**mtap, S-methyl-5'-thioadenosine phosphorylase, Danio rerio**

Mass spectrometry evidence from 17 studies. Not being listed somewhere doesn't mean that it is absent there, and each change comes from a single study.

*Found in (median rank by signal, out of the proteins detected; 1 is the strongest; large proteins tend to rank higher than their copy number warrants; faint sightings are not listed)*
- gut	rank 130 of 480 (1 study)
- sperm	rank 440 of 4700 (1 study)
- heart atrium	rank 210 of 830 (1 study)
- PAC2 cells	rank 770 of 6400 (1 study)
- atrium	rank 810 of 5300 (1 study)
- retina	rank 420 of 1300 (1 study)
- ventricle	rank 870 of 5000 (1 study)
- eye	rank 650 of 2700 (1 study)
- testis	rank 430 of 1100 (1 study)
- embryo	rank 1000 of 5700 (2 studies, 660 to 1300)
- endothelial cells	rank 640 of 2000 (1 study)
- larva	rank 890 of 3500 (2 studies, 260 to 1500)
- brain	rank 490 of 800 (1 study)
- heart	rank 640 of 1200 (1 study)
- larval trunk	rank 1800 of 5700 (1 study)
- liver	rank 1900 of 5200 (1 study)